== Seed maturation protein PM31 (PM31) in Glycine max ==

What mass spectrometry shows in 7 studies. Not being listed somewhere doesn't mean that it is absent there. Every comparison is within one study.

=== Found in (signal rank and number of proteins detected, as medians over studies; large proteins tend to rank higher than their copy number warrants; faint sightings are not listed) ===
• tofu — no. 12 of 1300 (1 study)
• seed — no. 22 of 1800 (2 studies, 18 to 27)
• tempeh (microbial community with Glycine max) — no. 20 of 1100 (1 study)
• alternative protein food — no. 42 of 4300 (1 study)
• miso (microbial community with Glycine max) — no. 30 of 1200 (1 study)
• soy milk — no. 18 of 160 (1 study)
• radicle — no. 440 of 3100 (1 study)

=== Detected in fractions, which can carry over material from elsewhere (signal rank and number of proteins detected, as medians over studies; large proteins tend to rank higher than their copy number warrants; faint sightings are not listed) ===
• seed, protein isolate — no. 22 of 220 (1 study)

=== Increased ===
• radicles of germinating soybean seeds | 50 mM CaCl2 vs water | 2.1-fold (n=3)